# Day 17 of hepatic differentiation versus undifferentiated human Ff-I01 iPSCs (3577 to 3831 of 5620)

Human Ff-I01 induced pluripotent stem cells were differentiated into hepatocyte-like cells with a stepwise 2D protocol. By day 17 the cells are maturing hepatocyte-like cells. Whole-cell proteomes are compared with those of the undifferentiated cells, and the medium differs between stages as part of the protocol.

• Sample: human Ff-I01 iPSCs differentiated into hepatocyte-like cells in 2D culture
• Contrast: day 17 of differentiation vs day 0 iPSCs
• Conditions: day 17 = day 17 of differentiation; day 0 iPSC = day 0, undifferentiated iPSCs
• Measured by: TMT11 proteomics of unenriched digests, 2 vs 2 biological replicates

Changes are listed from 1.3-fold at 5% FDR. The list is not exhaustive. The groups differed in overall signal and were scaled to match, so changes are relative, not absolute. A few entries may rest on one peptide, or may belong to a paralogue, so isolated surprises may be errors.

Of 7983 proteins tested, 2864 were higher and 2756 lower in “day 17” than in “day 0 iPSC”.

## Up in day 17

| gene | protein id | description | fold | same direction in | q |
| --- | --- | --- | --- | --- | --- |
| ISG15 | P05161 | Ubiquitin-like protein ISG15 | 3.1x | 2/2 | 0.004 |
| MRPL23 | Q16540 | Large ribosomal subunit protein uL23m | 3.1x | 2/2 | 0.0006 |
| FLNC | Q14315 | Filamin-C | 3.1x | 2/2 | 0.002 |
| PEX14 | O75381 | Peroxisomal membrane protein PEX14 | 3.1x | 2/2 | 0.0005 |
| CNN1 | P51911 | Calponin-1 | 3.1x | 2/2 | 0.02 |
| NSUN4 | Q96CB9 | 5-cytosine rRNA methyltransferase NSUN4 | 3.1x | 2/2 | 0.001 |
| ST14 | Q9Y5Y6 | Suppressor of tumorigenicity 14 protein | 3.1x | 2/2 | 0.01 |
| PMPCA | Q10713 | Mitochondrial-processing peptidase subunit alpha | 3.1x | 2/2 | 0.0003 |
| ODR4 | Q5SWX8 | Protein odr-4 homolog | 3.1x | 2/2 | 0.0007 |
| ATP5J2-PTCD1 | G3V325 | Pentatricopeptide repeat-containing protein 1, mitochondrial | 3.1x | 2/2 | 0.0006 |
| ARHGAP29 | Q52LW3 | Rho GTPase-activating protein 29 | 3.1x | 2/2 | 0.01 |
| ETV3 | P41162 | ETS translocation variant 3 | 3.1x | 2/2 | 0.01 |
| ZNF148 | Q9UQR1 | Zinc finger protein 148 | 3.1x | 2/2 | 0.02 |
| RDH11 | Q8TC12 | Retinol dehydrogenase 11 | 3.1x | 2/2 | 0.0006 |
| MT-ND3 | P03897 | NADH-ubiquinone oxidoreductase chain 3 | 3.1x | 2/2 | 0.02 |
| RBM3 | P98179 | RNA-binding protein 3 | 3.1x | 2/2 | 0.0005 |
| SEPT11 | D6RGI3 | Septin-11 | 3.1x | 2/2 | 0.0003 |
| SAP30L | Q9HAJ7 | Histone deacetylase complex subunit SAP30L | 3.1x | 2/2 | 0.004 |
| RAB33B | Q9H082 | Ras-related protein Rab-33B | 3.1x | 2/2 | 0.001 |
| TTN | Q8WZ42 | Titin | 3.1x | 2/2 | 0.004 |
| TOR1B | O14657 | Torsin-1B | 3.1x | 2/2 | 0.0008 |
| ATP5L | E9PN17 | ATP synthase subunit g, mitochondrial | 3.1x | 2/2 | 0.0005 |
| ABHD13 | Q7L211 | Protein ABHD13 | 3.1x | 2/2 | 0.007 |
| RABL3 | Q5HYI8 | Rab-like protein 3 | 3.1x | 2/2 | 0.0006 |
| ECE1 | P42892 | Endothelin-converting enzyme 1 | 3.1x | 2/2 | 0.001 |
| CHP1 | Q99653 | Calcineurin B homologous protein 1 | 3.1x | 2/2 | 0.001 |
| PLEKHA5 | Q9HAU0 | Pleckstrin homology domain-containing family A member 5 | 3.1x | 2/2 | 0.0004 |
| CBR4 | Q8N4T8 | 3-oxoacyl-[acyl-carrier-protein] reductase | 3.1x | 2/2 | 0.001 |
| NFS1 | Q9Y697 | Cysteine desulfurase | 3.1x | 2/2 | 0.001 |
| MRPS11 | P82912 | Small ribosomal subunit protein uS11m | 3.1x | 2/2 | 0.0007 |
| FH | P07954 | Fumarate hydratase, mitochondrial | 3.1x | 2/2 | 0.0004 |
| AGPS | O00116 | Alkyldihydroxyacetonephosphate synthase, peroxisomal | 3.1x | 2/2 | 0.0004 |
| TEFM | Q96QE5 | Transcription elongation factor, mitochondrial | 3.1x | 2/2 | 0.002 |
| ARF6 | P62330 | ADP-ribosylation factor 6 | 3.1x | 2/2 | 0.0005 |
| HSPG2 | P98160 | Basement membrane-specific heparan sulfate proteoglycan core protein | 3.1x | 2/2 | 0.002 |
| MT-ATP6 | P00846 | ATP synthase F(0) complex subunit a | 3.1x | 2/2 | 0.001 |
| TIMM10 | P62072 | Mitochondrial import inner membrane translocase subunit Tim10 | 3.1x | 2/2 | 0.0006 |
| PLEKHM1 | F8W648 | Pleckstrin homology domain-containing family M member 1 | 3.1x | 2/2 | 0.01 |
| COG4 | J3KNI1 | Conserved oligomeric Golgi complex subunit 4 | 3.1x | 2/2 | 0.0006 |
| SELENOO | Q9BVL4 | Protein adenylyltransferase SelO, mitochondrial | 3.1x | 2/2 | 0.02 |
| FUOM | A2VDF0 | Fucose mutarotase | 3.1x | 2/2 | 0.007 |
| PAFAH2 | Q99487 | Platelet-activating factor acetylhydrolase 2, cytoplasmic | 3.1x | 2/2 | 0.008 |
| CNKSR3 | Q6P9H4 | Connector enhancer of kinase suppressor of ras 3 | 3.1x | 2/2 | 0.009 |
| RND1 | H0YHG7 | Rho-related GTP-binding protein Rho6 | 3.1x | 2/2 | 0.01 |
| KDSR | Q06136 | 3-ketodihydrosphingosine reductase | 3.1x | 2/2 | 0.002 |
| SLC9A6 | Q92581 | Sodium/hydrogen exchanger 6 | 3.1x | 2/2 | 0.007 |
| COX6B1 | P14854 | Cytochrome c oxidase subunit 6B1 | 3.1x | 2/2 | 0.0004 |
| UBN1 | Q9NPG3 | Ubinuclein-1 | 3.1x | 2/2 | 0.01 |
| RAB18 | Q9NP72 | Ras-related protein Rab-18 | 3.1x | 2/2 | 0.0005 |
| A1BG | P04217 | Alpha-1B-glycoprotein | 3.1x | 2/2 | 0.005 |
| BASP1 | P80723 | Brain acid soluble protein 1 | 3x | 2/2 | 0.003 |
| NMNAT1 | Q9HAN9 | Nicotinamide/nicotinic acid mononucleotide adenylyltransferase 1 | 3x | 2/2 | 0.001 |
| MRPL46 | Q9H2W6 | Large ribosomal subunit protein mL46 | 3x | 2/2 | 0.0005 |
| FLOT1 | O75955 | Flotillin-1 | 3x | 2/2 | 0.0005 |
| MRPL40 | F8WBK5 | 39S ribosomal protein L40, mitochondrial | 3x | 2/2 | 0.0007 |
| GNA12 | Q03113 | Guanine nucleotide-binding protein subunit alpha-12 | 3x | 2/2 | 0.003 |
| HVCN1 | Q96D96 | Voltage-gated hydrogen channel 1 | 3x | 2/2 | 0.007 |
| TIMM13 | Q9Y5L4 | Mitochondrial import inner membrane translocase subunit Tim13 | 3x | 2/2 | 0.0005 |
| CDR2 | Q01850 | Cerebellar degeneration-related protein 2 | 3x | 2/2 | 0.002 |
| EMC3 | Q9P0I2 | ER membrane protein complex subunit 3 | 3x | 2/2 | 0.007 |
| ZBTB7A | O95365 | Zinc finger and BTB domain-containing protein 7A | 3x | 2/2 | 0.03 |
| LAMC1 | P11047 | Laminin subunit gamma-1 | 3x | 2/2 | 0.0004 |
| ADD3 | Q9UEY8 | Gamma-adducin | 3x | 2/2 | 0.0005 |
| MRPS25 | P82663 | Small ribosomal subunit protein mS25 | 3x | 2/2 | 0.0006 |
| PI4KA | J3KN10 | Phosphatidylinositol 4-kinase alpha | 3x | 2/2 | 0.0006 |
| RETREG2 | Q8NC44 | Reticulophagy regulator 2 | 3x | 2/2 | 0.008 |
| NDUFB10 | O96000 | NADH dehydrogenase [ubiquinone] 1 beta subcomplex subunit 10 | 3x | 2/2 | 0.0005 |
| RAB3A | P20336 | Ras-related protein Rab-3A | 3x | 2/2 | 0.001 |
| EOGT | Q5NDL2 | EGF domain-specific O-linked N-acetylglucosamine transferase | 3x | 2/2 | 0.001 |
| CNP | P09543 | 2',3'-cyclic-nucleotide 3'-phosphodiesterase | 3x | 2/2 | 0.0004 |
| C1RL | F5GWF3 | Complement C1r subcomponent-like protein | 3x | 2/2 | 0.004 |
| NUBPL | Q8TB37 | Iron-sulfur cluster transfer protein NUBPL | 3x | 2/2 | 0.001 |
| C1GALT1 | Q9NS00 | Glycoprotein-N-acetylgalactosamine 3-beta-galactosyltransferase 1 | 3x | 2/2 | 0.001 |
| HSD17B10 | Q99714 | 3-hydroxyacyl-CoA dehydrogenase type-2 | 3x | 2/2 | 0.0004 |
| PHC2 | B3KPJ4 | Polyhomeotic-like protein 2 | 3x | 2/2 | 0.002 |
| RIPOR1 | Q6ZS17 | Rho family-interacting cell polarization regulator 1 | 3x | 2/2 | 0.008 |
| COG3 | Q96JB2 | Conserved oligomeric Golgi complex subunit 3 | 3x | 2/2 | 0.0007 |
| NRIP1 | P48552 | Nuclear receptor-interacting protein 1 | 3x | 2/2 | 0.04 |
| CMC1 | Q7Z7K0 | COX assembly mitochondrial protein homolog | 3x | 2/2 | 0.004 |
| RAP2B | P61225 | Ras-related protein Rap-2b | 3x | 2/2 | 0.0008 |
| SARG | Q9BW04 | Specifically androgen-regulated gene protein | 3x | 2/2 | 0.004 |
| ACTBL2 | Q562R1 | Beta-actin-like protein 2 | 3x | 2/2 | 0.007 |
| IGSF3 | O75054 | Immunoglobulin superfamily member 3 | 3x | 2/2 | 0.002 |
| ADAMTS9 | Q9P2N4 | A disintegrin and metalloproteinase with thrombospondin motifs 9 | 3x | 2/2 | 0.04 |
| AURKAIP1 | Q9NWT8 | Small ribosomal subunit protein mS38 | 3x | 2/2 | 0.001 |
| NENF | Q9UMX5 | Neudesin | 3x | 2/2 | 0.0007 |
| NDUFB5 | H0Y886 | NADH dehydrogenase [ubiquinone] 1 beta subcomplex subunit 5, mitochondrial | 3x | 2/2 | 0.001 |
| FRS2 | Q8WU20 | Fibroblast growth factor receptor substrate 2 | 3x | 2/2 | 0.007 |
| SCFD1 | Q8WVM8 | Sec1 family domain-containing protein 1 | 3x | 2/2 | 0.0004 |
| MSRB2 | Q9Y3D2 | Methionine-R-sulfoxide reductase B2, mitochondrial | 3x | 2/2 | 0.01 |
| BCL2L13 | Q9BXK5 | Bcl-2-like protein 13 | 3x | 2/2 | 0.001 |
| TMEM11 | P17152 | Transmembrane protein 11, mitochondrial | 3x | 2/2 | 0.002 |
| YIPF1 | C9JFB2 | Protein YIPF | 3x | 2/2 | 0.002 |
| VWA8 | E2QRD0 | von Willebrand factor A domain-containing protein 8 | 3x | 2/2 | 0.001 |
| SPTY2D1 | Q68D10 | Protein SPT2 homolog | 3x | 2/2 | 0.004 |
| DOCK4 | Q8N1I0 | Dedicator of cytokinesis protein 4 | 3x | 2/2 | 0.002 |
| BNIP1 | Q12981 | Vesicle transport protein SEC20 | 3x | 2/2 | 0.001 |
| PTPRK | F5GXI4 | Protein-tyrosine-phosphatase | 3x | 2/2 | 0.002 |
| PARL | Q9H300 | Presenilin-associated rhomboid-like protein, mitochondrial | 3x | 2/2 | 0.003 |
| COX7A2L | O14548 | Cytochrome c oxidase subunit 7A2-like, mitochondrial | 3x | 2/2 | 0.0006 |
| PLEKHG3 | A1L390 | Pleckstrin homology domain-containing family G member 3 | 3x | 2/2 | 0.001 |
| NDUFA3 | O95167 | NADH dehydrogenase [ubiquinone] 1 alpha subcomplex subunit 3 | 3x | 2/2 | 0.0006 |
| TMEM87A | Q8NBN3 | Transmembrane protein 87A | 3x | 2/2 | 0.001 |
| C19orf25 | Q9UFG5 | UPF0449 protein C19orf25 | 3x | 2/2 | 0.003 |
| SS18L1 | O75177 | Calcium-responsive transactivator | 2.9x | 2/2 | 0.007 |
| KMT5A | Q9NQR1 | N-lysine methyltransferase KMT5A | 2.9x | 2/2 | 0.05 |
| COX7C | P15954 | Cytochrome c oxidase subunit 7C, mitochondrial | 2.9x | 2/2 | 0.0006 |
| VASN | Q6EMK4 | Vasorin | 2.9x | 2/2 | 0.01 |
| IDH3B | O43837 | Isocitrate dehydrogenase [NAD] subunit beta, mitochondrial | 2.9x | 2/2 | 0.0008 |
| TMCC1 | E9PC87 | Transmembrane and coiled-coil domains protein 1 | 2.9x | 2/2 | 0.003 |
| TMEM126A | Q9H061 | Transmembrane protein 126A | 2.9x | 2/2 | 0.0007 |
| GCSH | P23434 | Glycine cleavage system H protein, mitochondrial | 2.9x | 2/2 | 0.002 |
| HRAS | P01112 | GTPase HRas | 2.9x | 2/2 | 0.004 |
| ARFRP1 | Q13795 | ADP-ribosylation factor-related protein 1 | 2.9x | 2/2 | 0.002 |
| CHCHD1 | Q96BP2 | Small ribosomal subunit protein mS37 | 2.9x | 2/2 | 0.002 |
| COX17 | Q14061 | Cytochrome c oxidase copper chaperone | 2.9x | 2/2 | 0.002 |
| ASS1 | P00966 | Argininosuccinate synthase | 2.9x | 2/2 | 0.006 |
| PIGS | Q96S52 | GPI-anchor transamidase component PIGS | 2.9x | 2/2 | 0.001 |
| PI4K2A | Q9BTU6 | Phosphatidylinositol 4-kinase type 2-alpha | 2.9x | 2/2 | 0.002 |
| ATHL1 | E7EMA9 | Acid trehalase-like protein 1 | 2.9x | 2/2 | 0.007 |
| PEX3 | P56589 | Peroxisomal biogenesis factor 3 | 2.9x | 2/2 | 0.002 |
| RAP2A | P10114 | Ras-related protein Rap-2a | 2.9x | 2/2 | 0.006 |
| ECSIT | Q9BQ95 | Evolutionarily conserved signaling intermediate in Toll pathway, mitochondrial | 2.9x | 2/2 | 0.002 |
| ENTPD6 | H0Y473 | Ectonucleoside triphosphate diphosphohydrolase 6 | 2.9x | 2/2 | 0.005 |
| GOLGA7 | Q7Z5G4 | Golgin subfamily A member 7 | 2.9x | 2/2 | 0.002 |
| RREB1 | Q92766 | Ras-responsive element-binding protein 1 | 2.9x | 2/2 | 0.003 |
| USO1 | O60763 | General vesicular transport factor p115 | 2.9x | 2/2 | 0.0006 |
| TSPAN13 | O95857 | Tetraspanin-13 | 2.9x | 2/2 | 0.05 |

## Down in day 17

| symbol | accession | name | fold | same direction in | q |
| --- | --- | --- | --- | --- | --- |
| KIF22 | Q14807 | Kinesin-like protein KIF22 | 2.5x | 2/2 | 0.005 |
| MTMR9 | Q96QG7 | Myotubularin-related protein 9 | 2.4x | 2/2 | 0.005 |
| DYNLRB1 | Q9NP97 | Dynein light chain roadblock-type 1 | 2.4x | 2/2 | 0.003 |
| PSMA7 | O14818 | Proteasome subunit alpha type-7 | 2.4x | 2/2 | 0.001 |
| TXNL4B | Q9NX01 | Thioredoxin-like protein 4B | 2.4x | 2/2 | 0.02 |
| HERC4 | Q5GLZ8 | Probable E3 ubiquitin-protein ligase HERC4 | 2.4x | 2/2 | 0.008 |
| PLAA | Q9Y263 | Phospholipase A-2-activating protein | 2.4x | 2/2 | 0.0009 |
| EXOSC7 | Q15024 | Exosome complex component RRP42 | 2.4x | 2/2 | 0.002 |
| DDX47 | Q9H0S4 | Probable ATP-dependent RNA helicase DDX47 | 2.4x | 2/2 | 0.001 |
| PYCR3 | Q53H96 | Pyrroline-5-carboxylate reductase 3 | 2.4x | 2/2 | 0.004 |
| SENP6 | E7EQN6 | Sentrin-specific protease 6 | 2.4x | 2/2 | 0.04 |
| EIF3J | O75822 | Eukaryotic translation initiation factor 3 subunit J | 2.4x | 2/2 | 0.001 |
| FAIM | Q9NVQ4 | Fas apoptotic inhibitory molecule 1 | 2.4x | 2/2 | 0.008 |
| KDM1A | O60341 | Lysine-specific histone demethylase 1A | 2.4x | 2/2 | 0.001 |
| GMPR2 | H0YMB3 | GMP reductase | 2.4x | 2/2 | 0.002 |
| NUP62 | P37198 | Nuclear pore glycoprotein p62 | 2.4x | 2/2 | 0.003 |
| TUBB2A | Q13885 | Tubulin beta-2A chain | 2.4x | 2/2 | 0.004 |
| SMARCAL1 | Q9NZC9 | SWI/SNF-related matrix-associated actin-dependent regulator of chromatin subfamily A-like protein 1 | 2.4x | 2/2 | 0.007 |
| AAMDC | Q9H7C9 | Mth938 domain-containing protein | 2.4x | 2/2 | 0.003 |
| EIF5 | P55010 | Eukaryotic translation initiation factor 5 | 2.4x | 2/2 | 0.003 |
| PPIL4 | Q8WUA2 | Peptidyl-prolyl cis-trans isomerase-like 4 | 2.4x | 2/2 | 0.001 |
| AFG2B | Q9BVQ7 | ATPase family gene 2 protein homolog B | 2.4x | 2/2 | 0.004 |
| FAM118A | Q9NWS6 | Protein FAM118A | 2.4x | 2/2 | 0.01 |
| NOVA1 | P51513 | RNA-binding protein Nova-1 | 2.4x | 2/2 | 0.007 |
| FNBP1 | Q96RU3 | Formin-binding protein 1 | 2.4x | 2/2 | 0.004 |
| CAVIN1 | Q6NZI2 | Caveolae-associated protein 1 | 2.4x | 2/2 | 0.02 |
| ZNF280C | Q8ND82 | Zinc finger protein 280C | 2.4x | 2/2 | 0.005 |
| ITSN1 | E9PD98 | Intersectin-1 | 2.4x | 2/2 | 0.003 |
| TMA16 | H0Y9X1 | Translation machinery-associated protein 16 | 2.4x | 2/2 | 0.001 |
| TTC9C | E9PKV8 | Tetratricopeptide repeat protein 9C | 2.4x | 2/2 | 0.01 |
| SRRM2 | Q9UQ35 | Serine/arginine repetitive matrix protein 2 | 2.4x | 2/2 | 0.002 |
| DYNC1H1 | Q14204 | Cytoplasmic dynein 1 heavy chain 1 | 2.4x | 2/2 | 0.001 |
| JADE1 | Q6IE81 | Protein Jade-1 | 2.4x | 2/2 | 0.01 |
| USP24 | Q9UPU5 | Ubiquitin carboxyl-terminal hydrolase 24 | 2.4x | 2/2 | 0.005 |
| COMMD6 | Q7Z4G1 | COMM domain-containing protein 6 | 2.4x | 2/2 | 0.007 |
| SIX5 | Q8N196 | Homeobox protein SIX5 | 2.4x | 2/2 | 0.02 |
| RBPJ | Q06330 | Recombining binding protein suppressor of hairless | 2.4x | 2/2 | 0.002 |
| SNX21 | Q5JZH3 | Sorting nexin-21 | 2.4x | 2/2 | 0.03 |
| L3MBTL3 | Q96JM7 | Lethal(3)malignant brain tumor-like protein 3 | 2.4x | 2/2 | 0.005 |
| RASAL2 | B1AKC7 | Ras GTPase-activating protein nGAP | 2.4x | 2/2 | 0.01 |
| VIPAS39 | G3V4K3 | Spermatogenesis-defective protein 39 homolog | 2.4x | 2/2 | 0.003 |
| ACTMAP | Q5BKX5 | Actin maturation protease | 2.4x | 2/2 | 0.04 |
| YTHDF1 | Q9BYJ9 | YTH domain-containing family protein 1 | 2.4x | 2/2 | 0.005 |
| ITM2C | Q9NQX7 | Integral membrane protein 2C | 2.4x | 2/2 | 0.004 |
| EIF4G2 | P78344 | Eukaryotic translation initiation factor 4 gamma 2 | 2.4x | 2/2 | 0.0009 |
| ZCRB1 | Q8TBF4 | Zinc finger CCHC-type and RNA-binding motif-containing protein 1 | 2.4x | 2/2 | 0.008 |
| GCFC2 | P16383 | Intron Large complex component GCFC2 | 2.4x | 2/2 | 0.006 |
| MAPK8IP3 | E9PFH7 | C-Jun-amino-terminal kinase-interacting protein 3 | 2.4x | 2/2 | 0.01 |
| EIF1AX | P47813 | Eukaryotic translation initiation factor 1A, X-chromosomal | 2.4x | 2/2 | 0.0008 |
| ABL1 | P00519 | Tyrosine-protein kinase ABL1 | 2.4x | 2/2 | 0.009 |
| EIF4E | P06730 | Eukaryotic translation initiation factor 4E | 2.4x | 2/2 | 0.002 |
| DIS3L | Q8TF46 | DIS3-like exonuclease 1 | 2.4x | 2/2 | 0.02 |
| ING3 | E7ET07 | Inhibitor of growth protein | 2.4x | 2/2 | 0.02 |
| PARK7 | Q99497 | Parkinson disease protein 7 | 2.4x | 2/2 | 0.0007 |
| BABAM2 | Q9NXR7 | BRISC and BRCA1-A complex member 2 | 2.4x | 2/2 | 0.003 |
| TAF9B | Q9HBM6 | Transcription initiation factor TFIID subunit 9B | 2.4x | 2/2 | 0.02 |
| UFC1 | Q9Y3C8 | Ubiquitin-fold modifier-conjugating enzyme 1 | 2.4x | 2/2 | 0.002 |
| RYBP | Q8N488 | RING1 and YY1-binding protein | 2.4x | 2/2 | 0.006 |
| TBC1D1 | Q86TI0 | TBC1 domain family member 1 | 2.4x | 2/2 | 0.03 |
| DCAF13 | Q9NV06 | DDB1- and CUL4-associated factor 13 | 2.4x | 2/2 | 0.002 |
| TOPBP1 | Q92547 | DNA topoisomerase 2-binding protein 1 | 2.4x | 2/2 | 0.005 |
| DUS2 | E7EUN9 | tRNA-dihydrouridine(20) synthase | 2.4x | 2/2 | 0.005 |
| ARID1B | Q8NFD5 | AT-rich interactive domain-containing protein 1B | 2.4x | 2/2 | 0.002 |
| CXorf38 | Q8TB03 | Uncharacterized protein CXorf38 | 2.4x | 2/2 | 0.02 |
| MAGED1 | Q9Y5V3 | Melanoma-associated antigen D1 | 2.4x | 2/2 | 0.009 |
| NUP43 | Q8NFH3 | Nucleoporin Nup43 | 2.4x | 2/2 | 0.002 |
| GSK3A | P49840 | Glycogen synthase kinase-3 alpha | 2.4x | 2/2 | 0.004 |
| EHMT2 | B0UZY3 | Histone-lysine N-methyltransferase EHMT2 | 2.4x | 2/2 | 0.001 |
| HEMK2 | Q9Y5N5 | Methyltransferase HEMK2 | 2.4x | 2/2 | 0.02 |
| RPS9 | P46781 | Small ribosomal subunit protein uS4 | 2.4x | 2/2 | 0.003 |
| CAMSAP1 | Q5T5Y3 | Calmodulin-regulated spectrin-associated protein 1 | 2.4x | 2/2 | 0.02 |
| GMFB | P60983 | Glia maturation factor beta | 2.4x | 2/2 | 0.002 |
| PIK3C3 | Q8NEB9 | Phosphatidylinositol 3-kinase catalytic subunit type 3 | 2.4x | 2/2 | 0.004 |
| PTPN6 | P29350 | Tyrosine-protein phosphatase non-receptor type 6 | 2.4x | 2/2 | 0.005 |
| UTP15 | Q8TED0 | U3 small nucleolar RNA-associated protein 15 homolog | 2.4x | 2/2 | 0.001 |
| GTF3C5 | H7BY84 | General transcription factor 3C polypeptide 5 | 2.4x | 2/2 | 0.003 |
| UBP1 | Q9NZI7 | Upstream-binding protein 1 | 2.4x | 2/2 | 0.004 |
| AKT2 | M0R0P9 | non-specific serine/threonine protein kinase | 2.4x | 2/2 | 0.008 |
| PPP3CA | Q08209 | Protein phosphatase 3 catalytic subunit alpha | 2.4x | 2/2 | 0.002 |
| STAG2 | Q8N3U4 | Cohesin subunit SA-2 | 2.4x | 2/2 | 0.001 |
| ADA | P00813 | Adenosine deaminase | 2.4x | 2/2 | 0.006 |
| UXT | Q9UBK9 | Protein UXT | 2.4x | 2/2 | 0.01 |
| STAU2 | E9PH62 | Double-stranded RNA-binding protein Staufen homolog 2 | 2.4x | 2/2 | 0.002 |
| RARS1 | P54136 | Arginine--tRNA ligase, cytoplasmic | 2.4x | 2/2 | 0.0009 |
| PUF60 | Q9UHX1 | Poly(U)-binding-splicing factor PUF60 | 2.4x | 2/2 | 0.0009 |
| FXR1 | P51114 | RNA-binding protein FXR1 | 2.4x | 2/2 | 0.001 |
| SMPDL3B | Q92485 | Acid sphingomyelinase-like phosphodiesterase 3b | 2.4x | 2/2 | 0.009 |
| PPM1F | P49593 | Protein phosphatase 1F | 2.4x | 2/2 | 0.007 |
| CAST | E7ESM9 | Calpastatin | 2.4x | 2/2 | 0.005 |
| ZC3H4 | M0QY97 | Zinc finger CCCH domain-containing protein 4 | 2.4x | 2/2 | 0.003 |
| PSMB6 | P28072 | Proteasome subunit beta type-6 | 2.4x | 2/2 | 0.001 |
| WDR73 | Q6P4I2 | Integrator complex assembly factor WDR73 | 2.4x | 2/2 | 0.04 |
| CPNE1 | F2Z2V0 | Copine-1 | 2.4x | 2/2 | 0.001 |
| BCR | P11274 | Breakpoint cluster region protein | 2.4x | 2/2 | 0.002 |
| MAPK14 | Q16539 | Mitogen-activated protein kinase 14 | 2.4x | 2/2 | 0.003 |
| PHF23 | Q9BUL5 | PHD finger protein 23 | 2.3x | 2/2 | 0.004 |
| UPF2 | Q9HAU5 | Regulator of nonsense transcripts 2 | 2.3x | 2/2 | 0.003 |
| ATG101 | F8VQD9 | Autophagy-related protein 101 | 2.3x | 2/2 | 0.009 |
| NMD3 | C9JA08 | 60S ribosomal export protein NMD3 | 2.3x | 2/2 | 0.003 |
| RABGGTB | Q5T4U8 | Geranylgeranyl transferase type-2 subunit beta | 2.3x | 2/2 | 0.004 |
| ESF1 | Q9H501 | ESF1 homolog | 2.3x | 2/2 | 0.002 |
| POLR1D | Q9Y2S0 | DNA-directed RNA polymerases I and III subunit RPAC2 | 2.3x | 2/2 | 0.008 |
| CACNA2D2 | C9JVC9 | Voltage-dependent calcium channel subunit alpha-2/delta-2 | 2.3x | 2/2 | 0.009 |
| CCDC53 | F5GZ97 | WASH complex subunit CCDC53 | 2.3x | 2/2 | 0.01 |
| MOB2 | Q70IA6 | MOB kinase activator 2 | 2.3x | 2/2 | 0.01 |
| DDX46 | Q7L014 | Probable ATP-dependent RNA helicase DDX46 | 2.3x | 2/2 | 0.0008 |
| CASP6 | P55212 | Caspase-6 | 2.3x | 2/2 | 0.003 |
| HMGCS1 | Q01581 | Hydroxymethylglutaryl-CoA synthase, cytoplasmic | 2.3x | 2/2 | 0.004 |
| VTA1 | Q9NP79 | Vacuolar protein sorting-associated protein VTA1 homolog | 2.3x | 2/2 | 0.003 |
| GET3 | O43681 | ATPase GET3 | 2.3x | 2/2 | 0.002 |
| RTRAF | Q9Y224 | RNA transcription, translation and transport factor protein | 2.3x | 2/2 | 0.001 |
| NVL | O15381 | Nuclear valosin-containing protein-like | 2.3x | 2/2 | 0.002 |
| IRF2BP1 | Q8IU81 | Interferon regulatory factor 2-binding protein 1 | 2.3x | 2/2 | 0.003 |
| UBQLN4 | Q9NRR5 | Ubiquilin-4 | 2.3x | 2/2 | 0.002 |
| HNRNPLL | Q8WVV9 | Heterogeneous nuclear ribonucleoprotein L-like | 2.3x | 2/2 | 0.003 |
| AES | K7ELE3 | Amino-terminal enhancer of split | 2.3x | 2/2 | 0.01 |
| DIS3 | Q9Y2L1 | Exosome complex exonuclease RRP44 | 2.3x | 2/2 | 0.001 |
| UNC45A | Q9H3U1 | Protein unc-45 homolog A | 2.3x | 2/2 | 0.001 |
| RPS2 | P15880 | Small ribosomal subunit protein uS5 | 2.3x | 2/2 | 0.004 |
| UBTF | P17480 | Nucleolar transcription factor 1 | 2.3x | 2/2 | 0.001 |
| MORF4L1 | H0YMJ0 | Mortality factor 4-like protein 1 | 2.3x | 2/2 | 0.005 |
| RPS25 | P62851 | Small ribosomal subunit protein eS25 | 2.3x | 2/2 | 0.004 |
| MED12L | F8WAE6 | Mediator of RNA polymerase II transcription subunit 12-like protein | 2.3x | 2/2 | 0.02 |
| LUC7L3 | O95232 | Luc7-like protein 3 | 2.3x | 2/2 | 0.002 |
| DICER1 | Q9UPY3 | Endoribonuclease Dicer | 2.3x | 2/2 | 0.002 |
| PAFAH1B1 | P43034 | Platelet-activating factor acetylhydrolase IB subunit beta | 2.3x | 2/2 | 0.001 |
| IFT122 | Q9HBG6 | Intraflagellar transport protein 122 homolog | 2.3x | 2/2 | 0.02 |